Proteasome subunit alpha type (PSMA7) in Equus caballus

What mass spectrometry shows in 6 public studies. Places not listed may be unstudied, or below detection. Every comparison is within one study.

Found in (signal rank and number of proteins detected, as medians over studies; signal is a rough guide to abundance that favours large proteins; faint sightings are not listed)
  myofibroblasts  rank 520 of 3200 (1 study)
  right ventricle  rank 630 of 4600 (1 study)
  left ventricle  rank 580 of 3600 (2 studies, 550 to 620)
  right atrium  rank 620 of 3900 (2 studies, 540 to 690)
  left atrium  rank 630 of 3800 (2 studies, 570 to 690)
  endometrium  rank 600 of 2000 (1 study)
  articular cartilage  rank 720 of 3000 (1 study)
  superficial digital flexor tendon  rank 940 of 4600 (1 study)
  common digital extensor tendon  rank 930 of 3800 (1 study)
  deep digital flexor tendon  rank 960 of 3900 (1 study)

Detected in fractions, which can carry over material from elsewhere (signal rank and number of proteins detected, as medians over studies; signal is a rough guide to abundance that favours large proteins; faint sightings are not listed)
  co-culture, culture medium  rank 150 of 600 (1 study)